Title: Drosophila melanogaster His4 (Histone H4)

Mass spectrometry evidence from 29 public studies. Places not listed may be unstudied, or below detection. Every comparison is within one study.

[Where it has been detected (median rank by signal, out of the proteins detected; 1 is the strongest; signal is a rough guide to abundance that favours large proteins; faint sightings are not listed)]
- prepupa  rank 58 of 6900 (1 study)
- head  rank 64 of 4600 (4 studies, 16 to 320)
- S2 cells (Drosophila melanogaster with Cricket paralysis virus)  rank 28 of 750 (2 studies, 3 to 52)
- male accessory gland  rank 42 of 1500 (1 study)
- S2 cells  rank 53 of 1400 (1 study)
- female reproductive tract  rank 70 of 1700 (1 study)
- larva  rank 170 of 5100 (2 studies, 160 to 180)
- testis  rank 240 of 5700 (1 study)
- flight muscle  rank 180 of 2200 (1 study)
- whole body  rank 300 of 3100 (3 studies, 94 to 310)
- midgut  rank 280 of 1900 (2 studies, 250 to 310)
- preblastoderm embryo extract  rank 430 of 2500 (1 study)
- embryo  rank 360 of 1600 (1 study)
- S2R+ cells  rank 1800 of 4200 (1 study)

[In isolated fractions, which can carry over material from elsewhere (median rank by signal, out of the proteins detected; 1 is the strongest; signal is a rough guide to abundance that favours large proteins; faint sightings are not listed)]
- embryo, nucleus  rank 1 of 3600 (1 study)
- L2-4 cells, chromatin  rank 1 of 3400 (1 study)
- L2-4 cells, final pellet  rank 1 of 3300 (1 study)
- Kc167 cells, nucleus  rank 2 of 3600 (1 study)
- S2 cells, lipid droplets  rank 10 of 4100 (1 study)
- L2-4 cells, cytoplasm  rank 20 of 3300 (1 study)
- brain, mitochondria  rank 20 of 2000 (1 study)
- L2-4 cells, soluble nuclear extract  rank 100 of 3800 (1 study)
- embryo, nuclear matrix  rank 60 of 1300 (1 study)
- L2-4 cells, membranes  rank 110 of 3900 (1 study)

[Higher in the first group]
- whole Drosophila melanogaster flies | Acetobacter recolonization vs germ-free | 1.8× (n=3)

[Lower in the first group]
- nuclear matrix isolated from nuclei of Drosophila melanogaster embryos | RNase A treatment vs untreated, both with nuclear stabilization | 2× (n=2)
- dissected guts of adult male Drosophila melanogaster | P. entomophila infection (16 h) vs uninfected | 1.6× (n=5)
- dissected guts of adult female Drosophila melanogaster | P. entomophila infection (16 h) vs uninfected | 2.1× (n=5)
- Drosophila melanogaster prepupae | Lsp2 knockdown vs control | 1.8× (n=6)
- whole Drosophila melanogaster flies | germ-free vs conventionally reared | 2.6× (n=3)

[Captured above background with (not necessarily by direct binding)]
- NeutrAvidin pull-downs of biotinylated proteins from fat body of Drosophila melanogaster larvae 6 h after wing imaginal disc ablation | Golgi Mgat2-TurboID vs cytosolic V5-TurboID labeling | 2.3× (n=3)
- NeutrAvidin pull-downs of biotinylated proteins from fat body of Drosophila melanogaster larvae 6 h after wing imaginal disc ablation | ER BirA*G3-ER vs cytosolic V5-TurboID labeling | 3.5× (n=3)
- NeutrAvidin pull-downs of biotinylated proteins from fat body of Drosophila melanogaster larvae 0 h after wing imaginal disc ablation | Golgi Mgat2-TurboID vs cytosolic V5-TurboID labeling | 3.9× (n=3)
- NeutrAvidin pull-downs of biotinylated proteins from fat body of Drosophila melanogaster larvae 0 h after wing imaginal disc ablation | ER BirA*G3-ER vs cytosolic V5-TurboID labeling | 6.8× (n=3)
- anti-FLAG pull-downs from Drosophila melanogaster OSCs expressing Shu-FLAG vs anti-FLAG pull-downs from Drosophila melanogaster OSCs expressing luciferase-FLAG | Shu-FLAG pull-down vs luciferase-FLAG pull-down | 2.9× (n=3)
- anti-FLAG pull-downs from Drosophila melanogaster ovaries | H2A.Z-FlagHA pull-down vs control pull-down | 80× (n=3)
- nucleic acid affinity pull-downs from lysates of Drosophila melanogaster S2 cells | poly(I:C) vs poly(C) | 2.1× (n=4)
- nucleic acid affinity pull-downs from lysates of whole Drosophila melanogaster flies | double-stranded ISD vs single-stranded ISD DNA | 4.7× (n=3)